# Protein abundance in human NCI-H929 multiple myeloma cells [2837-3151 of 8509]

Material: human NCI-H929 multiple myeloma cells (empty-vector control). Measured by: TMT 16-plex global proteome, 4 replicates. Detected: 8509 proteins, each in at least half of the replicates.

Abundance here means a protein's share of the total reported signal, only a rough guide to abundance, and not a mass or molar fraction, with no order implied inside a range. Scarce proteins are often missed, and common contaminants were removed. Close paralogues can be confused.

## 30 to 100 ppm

| symbol | description |
| --- | --- |
| ABCB7 | Iron-sulfur clusters transporter ABCB7, mitochondrial |
| ABCC10 | ATP-binding cassette sub-family C member 10 |
| ABCD1 | ATP-binding cassette sub-family D member 1 |
| ACOT7 | Cytosolic acyl coenzyme A thioester hydrolase |
| ACTR1B | Beta-centractin |
| ACTR8 | Actin-related protein 8 |
| ADARB1 | Double-stranded RNA-specific editase 1 |
| ADD2 | Beta-adducin |
| AFF4 | AF4/FMR2 family member 4 |
| AGPAT3 | 1-acyl-sn-glycerol-3-phosphate acyltransferase gamma |
| AKAP11 | A-kinase anchor protein 11 |
| ANKMY2 | Ankyrin repeat and MYND domain-containing protein 2 |
| ANKRD28 | Serine/threonine-protein phosphatase 6 regulatory ankyrin repeat subunit A |
| ANXA4 | Annexin A4 |
| AP1M1 | AP-1 complex subunit mu-1 |
| AP3M1 | AP-3 complex subunit mu-1 |
| APIP | Methylthioribulose-1-phosphate dehydratase |
| APRT | Adenine phosphoribosyltransferase |
| ARHGAP1 | Rho GTPase-activating protein 1 |
| ARHGAP19 | Rho GTPase-activating protein 19 |
| ARHGAP5 | Rho GTPase-activating protein 5 |
| ARL6IP4 | ADP-ribosylation factor-like protein 6-interacting protein 4 |
| ARPC5L | Actin-related protein 2/3 complex subunit 5-like protein |
| ARRB2 | Beta-arrestin-2 |
| ASXL2 | Putative Polycomb group protein ASXL2 |
| ATAD1 | Outer mitochondrial transmembrane helix translocase |
| ATAD5 | ATPase family AAA domain-containing protein 5 |
| ATG2A | Autophagy-related protein 2 homolog A |
| ATP6AP2 | Renin receptor |
| ATP8B2 | Phospholipid-transporting ATPase ID |
| BLTP3B | Bridge-like lipid transfer protein family member 3B |
| BORCS6 | BLOC-1-related complex subunit 6 |
| BRD7 | Bromodomain-containing protein 7 |
| C15orf39 | Uncharacterized protein C15orf39 |
| C9orf78 | Splicing factor C9orf78 |
| CACTIN | Splicing factor Cactin |
| CALCOCO2 | Calcium-binding and coiled-coil domain-containing protein 2 |
| CARD11 | Caspase recruitment domain-containing protein 11 |
| CASP3 | Caspase-3 |
| CBR4 | 3-oxoacyl-[acyl-carrier-protein] reductase |
| CC2D1B | Coiled-coil and C2 domain-containing protein 1B |
| CDC27 | Cell division cycle protein 27 homolog |
| CDC42 | Cell division control protein 42 homolog |
| CDK5 | Cyclin-dependent kinase 5 |
| CEND1 | Cell cycle exit and neuronal differentiation protein 1 |
| CERS2 | Ceramide synthase 2 |
| CHCHD3 | MICOS complex subunit MIC19 |
| CHD9 | Chromodomain-helicase-DNA-binding protein 9 |
| CIAPIN1 | Anamorsin |
| CIR1 | Corepressor interacting with RBPJ 1 |
| CIT | Citron Rho-interacting kinase |
| CIZ1 | Cip1-interacting zinc finger protein |
| CLPB | Mitochondrial disaggregase |
| CLTB | Clathrin light chain B |
| CMAS | N-acylneuraminate cytidylyltransferase |
| COA6 | Cytochrome c oxidase assembly factor 6 homolog |
| COPS6 | COP9 signalosome complex subunit 6 |
| COQ8A | Atypical kinase COQ8A, mitochondrial |
| CORO1B | Coronin-1B |
| COX5A | Cytochrome c oxidase subunit 5A, mitochondrial |
| CPPED1 | Serine/threonine-protein phosphatase CPPED1 |
| CSNK2A2 | Casein kinase II subunit alpha' |
| CTAG1A | Cancer/testis antigen 1 |
| CTH | Cystathionine gamma-lyase |
| CYC1 | Cytochrome c1, heme protein, mitochondrial |
| DAP | Death-associated protein 1 |
| DCAF6 | DDB1- and CUL4-associated factor 6 |
| DCK | Deoxycytidine kinase |
| DDHD1 | Phospholipase DDHD1 |
| DDX49 | Probable ATP-dependent RNA helicase DDX49 |
| DDX55 | ATP-dependent RNA helicase DDX55 |
| DENND2C | DENN domain-containing protein 2C |
| DFFA | DNA fragmentation factor subunit alpha |
| DGCR8 | Microprocessor complex subunit DGCR8 |
| DHX57 | Putative ATP-dependent RNA helicase DHX57 |
| DIAPH2 | Protein diaphanous homolog 2 |
| DIAPH3 | Protein diaphanous homolog 3 |
| DNTTIP1 | Deoxynucleotidyltransferase terminal-interacting protein 1 |
| DOHH | Deoxyhypusine hydroxylase |
| DOT1L | Histone-lysine N-methyltransferase, H3 lysine-79 specific |
| DTNBP1 | Dysbindin |
| EEFSEC | Selenocysteine-specific elongation factor |
| EHBP1 | EH domain-binding protein 1 |
| EHMT1 | Histone-lysine N-methyltransferase EHMT1 |
| EIF4E2 | Eukaryotic translation initiation factor 4E type 2 |
| EIF4ENIF1 | Eukaryotic translation initiation factor 4E transporter |
| EPB41L3 | Band 4.1-like protein 3 |
| EPHX2 | Bifunctional epoxide hydrolase 2 |
| EXOSC7 | Exosome complex component RRP42 |
| FER | Tyrosine-protein kinase Fer |
| FGFR3 | Fibroblast growth factor receptor 3 |
| FKBP2 | Peptidyl-prolyl cis-trans isomerase FKBP2 |
| FKBP3 | Peptidyl-prolyl cis-trans isomerase FKBP3 |
| FLYWCH2 | FLYWCH family member 2 |
| FOXK1 | Forkhead box protein K1 |
| FPGT | Fucose-1-phosphate guanylyltransferase |
| GALK1 | Galactokinase |
| GALM | Galactose mutarotase |
| GCLC | Glutamate--cysteine ligase catalytic subunit |
| GEMIN4 | Gem-associated protein 4 |
| GGA1 | ADP-ribosylation factor-binding protein GGA1 |
| GLA | Alpha-galactosidase A |
| GLB1 | Beta-galactosidase |
| GLO1 | Lactoylglutathione lyase |
| GLOD4 | Glyoxalase domain-containing protein 4 |
| GNAI2 | Guanine nucleotide-binding protein G(i) subunit alpha-2 |
| GOLGA5 | Golgin subfamily A member 5 |
| GOPC | Golgi-associated PDZ and coiled-coil motif-containing protein |
| GTPBP6 | Putative GTP-binding protein 6 |
| GTSE1 | G2 and S phase-expressed protein 1 |
| GUK1 | Guanylate kinase |
| GYG1 | Glycogenin-1 |
| HAGH | Hydroxyacylglutathione hydrolase, mitochondrial |
| HDAC2 | Histone deacetylase 2 |
| HDAC5 | Histone deacetylase 5 |
| HEBP2 | Heme-binding protein 2 |
| HLTF | Helicase-like transcription factor |
| HS1BP3 | HCLS1-binding protein 3 |
| HTATIP2 | Protein HTATIP2 |
| IMPA1 | Inositol monophosphatase 1 |
| INTS7 | Integrator complex subunit 7 |
| IPO4 | Importin-4 |
| ISCA1 | Iron-sulfur cluster assembly 1 homolog, mitochondrial |
| ITFG1 | T-cell immunomodulatory protein |
| ITPK1 | Inositol-tetrakisphosphate 1-kinase |
| JMY | Junction-mediating and -regulatory protein |
| KATNA1 | Katanin p60 ATPase-containing subunit A1 |
| KEAP1 | Kelch-like ECH-associated protein 1 |
| KIAA2013 | Uncharacterized protein KIAA2013 |
| KIF14 | Kinesin-like protein KIF14 |
| KIF3A | Kinesin-like protein KIF3A |
| LILRB4 | Leukocyte immunoglobulin-like receptor subfamily B member 4 |
| LONP2 | Lon protease homolog 2, peroxisomal |
| LRIF1 | Ligand-dependent nuclear receptor-interacting factor 1 |
| LSS | Lanosterol synthase |
| LZTR1 | Leucine-zipper-like transcriptional regulator 1 |
| M6PR | Cation-dependent mannose-6-phosphate receptor |
| MAN1B1 | Endoplasmic reticulum mannosyl-oligosaccharide 1,2-alpha-mannosidase |
| MAN2B1 | Lysosomal alpha-mannosidase |
| MASTL | Serine/threonine-protein kinase greatwall |
| MEAF6 | Chromatin modification-related protein MEAF6 |
| MED8 | Mediator of RNA polymerase II transcription subunit 8 |
| METAP1 | Methionine aminopeptidase 1 |
| MOCS3 | Adenylyltransferase and sulfurtransferase MOCS3 |
| MPHOSPH8 | M-phase phosphoprotein 8 |
| MRPL1 | Large ribosomal subunit protein uL1m |
| MRPL16 | Large ribosomal subunit protein uL16m |
| MRPL2 | Large ribosomal subunit protein uL2m |
| MRPL38 | Large ribosomal subunit protein mL38 |
| MRPL40 | Large ribosomal subunit protein mL40 |
| MRPS22 | Small ribosomal subunit protein mS22 |
| MSTO1 | Protein misato homolog 1 |
| MTCH2 | Mitochondrial carrier homolog 2 |
| MYG1 | MYG1 exonuclease |
| MYO19 | Unconventional myosin-XIX |
| MYOF | Myoferlin |
| NARS2 | Asparaginyl-tRNA synthetase |
| NCK1 | SH2/SH3 adapter protein NCK1 |
| NCSTN | Nicastrin |
| NDRG1 | Protein NDRG1 |
| NDUFAF2 | NADH dehydrogenase [ubiquinone] 1 alpha subcomplex assembly factor 2 |
| NDUFB11 | NADH dehydrogenase [ubiquinone] 1 beta subcomplex subunit 11, mitochondrial |
| NDUFS4 | NADH dehydrogenase [ubiquinone] iron-sulfur protein 4, mitochondrial |
| NEDD1 | Protein NEDD1 |
| NEK7 | Serine/threonine-protein kinase Nek7 |
| NFIC | Nuclear factor 1 C-type |
| NGDN | Neuroguidin |
| NIPSNAP2 | Protein NipSnap homolog 2 |
| NLRP1 | NACHT, LRR and PYD domains-containing protein 1 |
| NMRAL1 | NmrA-like family domain-containing protein 1 |
| NOP53 | Ribosome biogenesis protein NOP53 |
| NPLOC4 | Nuclear protein localization protein 4 homolog |
| NRAS | GTPase NRas |
| NSMAF | Protein FAN |
| NUDT21 | Cleavage and polyadenylation specificity factor subunit 5 |
| NUP62 | Nuclear pore glycoprotein p62 |
| NUP85 | Nuclear pore complex protein Nup85 |
| OPLAH | 5-oxoprolinase |
| OSBPL11 | Oxysterol-binding protein-related protein 11 |
| OXSM | 3-oxoacyl-[acyl-carrier-protein] synthase, mitochondrial |
| PACS1 | Phosphofurin acidic cluster sorting protein 1 |
| PARP10 | Protein mono-ADP-ribosyltransferase PARP10 |
| PATZ1 | POZ-, AT hook-, and zinc finger-containing protein 1 |
| PBDC1 | Protein PBDC1 |
| PCCA | Propionyl-CoA carboxylase alpha chain, mitochondrial |
| PDSS2 | All trans-polyprenyl-diphosphate synthase PDSS2 |
| PGP | Glycerol-3-phosphate phosphatase |
| PHKB | Phosphorylase b kinase regulatory subunit beta |
| PI4KB | Phosphatidylinositol 4-kinase beta |
| PIGS | GPI-anchor transamidase component PIGS |
| PIK3CB | Phosphatidylinositol 4,5-bisphosphate 3-kinase catalytic subunit beta isoform |
| PIP4K2B | Phosphatidylinositol 5-phosphate 4-kinase type-2 beta |
| PLCG2 | 1-phosphatidylinositol 4,5-bisphosphate phosphodiesterase gamma-2 |
| PLOD2 | Procollagen-lysine,2-oxoglutarate 5-dioxygenase 2 |
| PLP2 | Proteolipid protein 2 |
| PLS1 | Plastin-1 |
| PNKP | Bifunctional polynucleotide phosphatase/kinase |
| POLB | DNA polymerase beta |
| POLR1E | DNA-directed RNA polymerase I subunit RPA49 |
| POLR1F | DNA-directed RNA polymerase I subunit RPA43 |
| PPM1B | Protein phosphatase 1B |
| PPM1E | Protein phosphatase 1E |
| PPP1R2/PPP1R2B | Protein phosphatase inhibitor 2 |
| PPP2CB | Serine/threonine-protein phosphatase 2A catalytic subunit beta isoform |
| PPP4R1 | Serine/threonine-protein phosphatase 4 regulatory subunit 1 |
| PPP4R3C | Protein PPP4R3C |
| PRC1 | Protein regulator of cytokinesis 1 |
| PRDX5 | Peroxiredoxin-5, mitochondrial |
| PSMA3 | Proteasome subunit alpha type-3 |
| PSMB2 | Proteasome subunit beta type-2 |
| PSME3IP1 | PSME3-interacting protein |
| PTPA | Serine/threonine-protein phosphatase 2A activator |
| PUS7L | Pseudouridylate synthase PUS7L |
| PWWP2A | PWWP domain-containing protein 2A |
| QTRT1 | Queuine tRNA-ribosyltransferase catalytic subunit 1 |
| R3HDM1 | R3H domain-containing protein 1 |
| RABAC1 | Prenylated Rab acceptor protein 1 |
| RABGGTA | Geranylgeranyl transferase type-2 subunit alpha |
| RAC1 | Ras-related C3 botulinum toxin substrate 1 |
| RAP2C | Ras-related protein Rap-2c |
| RBM3 | RNA-binding protein 3 |
| RBM4 | RNA-binding protein 4 |
| RBM5 | RNA-binding protein 5 |
| REEP6 | Receptor expression-enhancing protein 6 |
| RER1 | Protein RER1 |
| RFC2 | Replication factor C subunit 2 |
| RFC5 | Replication factor C subunit 5 |
| RHBDF2 | Inactive rhomboid protein 2 |
| RHOG | Rho-related GTP-binding protein RhoG |
| RHOT1 | Mitochondrial Rho GTPase 1 |
| RIC8A | Chaperone Ric-8A |
| RIOX1 | Ribosomal oxygenase 1 |
| RNASEH2B | Ribonuclease H2 subunit B |
| RNF114 | E3 ubiquitin-protein ligase RNF114 |
| RNF31 | E3 ubiquitin-protein ligase RNF31 |
| RPAP1 | RNA polymerase II-associated protein 1 |
| RPS13 | Small ribosomal subunit protein uS15 |
| RSU1 | Ras suppressor protein 1 |
| RYBP | RING1 and YY1-binding protein |
| SAAL1 | Protein SAAL1 |
| SEC61A1 | Protein transport protein Sec61 subunit alpha isoform 1 |
| SFSWAP | Splicing factor, suppressor of white-apricot homolog |
| SH3BGRL | Adapter SH3BGRL |
| SHCBP1 | SHC SH2 domain-binding protein 1 |
| SHFL | Shiftless antiviral inhibitor of ribosomal frameshifting protein |
| SHTN1 | Shootin-1 |
| SLC27A4 | Long-chain fatty acid transport protein 4 |
| SLU7 | Pre-mRNA-splicing factor SLU7 |
| SMAD5 | Mothers against decapentaplegic homolog 5 |
| SMARCAL1 | SWI/SNF-related matrix-associated actin-dependent regulator of chromatin subfamily A-like protein 1 |
| SNAP29 | Synaptosomal-associated protein 29 |
| SNX18 | Sorting nexin-18 |
| SOAT1 | Sterol O-acyltransferase 1 |
| SPAG5 | Sperm-associated antigen 5 |
| SPC24 | Kinetochore protein Spc24 |
| SPTBN2 | Spectrin beta chain, non-erythrocytic 2 |
| SRA1 | Steroid receptor RNA activator 1 |
| SRP9 | Signal recognition particle 9 kDa protein |
| SRSF2 | Serine/arginine-rich splicing factor 2 |
| SRSF5 | Serine/arginine-rich splicing factor 5 |
| SSNA1 | Microtubule nucleation factor SSNA1 |
| SSR4 | Translocon-associated protein subunit delta |
| STAT6 | Signal transducer and activator of transcription 6 |
| STING1 | Stimulator of interferon genes protein |
| STX5 | Syntaxin-5 |
| STXBP1 | Syntaxin-binding protein 1 |
| SUCO | SUN domain-containing ossification factor |
| TAF2 | Transcription initiation factor TFIID subunit 2 |
| TAF3 | Transcription initiation factor TFIID subunit 3 |
| TAF7 | Transcription initiation factor TFIID subunit 7 |
| TAPBPL | Tapasin-related protein |
| TBCB | Tubulin-folding cofactor B |
| TBCC | Tubulin-specific chaperone C |
| TBRG4 | FAST kinase domain-containing protein 4 |
| TCEAL4 | Transcription elongation factor A protein-like 4 |
| TENM3 | Teneurin-3 |
| TIMM8A | Mitochondrial import inner membrane translocase subunit Tim8 A |
| TM9SF4 | Transmembrane 9 superfamily member 4 |
| TMEM201 | Transmembrane protein 201 |
| TMEM205 | Transmembrane protein 205 |
| TNRC6A | Trinucleotide repeat-containing gene 6A protein |
| TOR1A | Torsin-1A |
| TRAF6 | TNF receptor-associated factor 6 |
| TRMT6 | tRNA (adenine(58)-N(1))-methyltransferase non-catalytic subunit TRM6 |
| TTC13 | Tetratricopeptide repeat protein 13 |
| TTC28 | Tetratricopeptide repeat protein 28 |
| TTC33 | Tetratricopeptide repeat protein 33 |
| TTI1 | TELO2-interacting protein 1 homolog |
| TTK | Dual specificity protein kinase TTK |
| TUBGCP3 | Gamma-tubulin complex component 3 |
| TUT4 | Terminal uridylyltransferase 4 |
| UBE2E2 | Ubiquitin-conjugating enzyme E2 E2 |
| UBE2K | Ubiquitin-conjugating enzyme E2 K |
| UCK2 | Uridine-cytidine kinase 2 |
| UHRF2 | E3 ubiquitin-protein ligase UHRF2 |
| URB2 | Unhealthy ribosome biogenesis protein 2 homolog |
| UVRAG | UV radiation resistance-associated gene protein |
| VAT1 | Synaptic vesicle membrane protein VAT-1 homolog |
| VPS18 | Vacuolar protein sorting-associated protein 18 homolog |
| VPS33B | Vacuolar protein sorting-associated protein 33B |
| VPS37A | Vacuolar protein sorting-associated protein 37A |
| VPS4A | Vacuolar protein sorting-associated protein 4A |
| WASH3P/WASH2P/WASHC1/… | Putative WAS protein family homolog 3 |
| WDFY1 | WD repeat and FYVE domain-containing protein 1 |
| WDR26 | WD repeat-containing protein 26 |
| WDR81 | WD repeat-containing protein 81 |
| WRN | Bifunctional 3'-5' exonuclease/ATP-dependent helicase WRN |
| WRNIP1 | ATPase WRNIP1 |
| XPO4 | Exportin-4 |
| YJU2 | Splicing factor YJU2 |
| ZBP1 | Z-DNA-binding protein 1 |
| ZFX/ZFY | Zinc finger X-chromosomal protein |
| ZNF106 | Zinc finger protein 106 |
| ZNF281 | Zinc finger protein 281 |
| ZNF770 | Zinc finger protein 770 |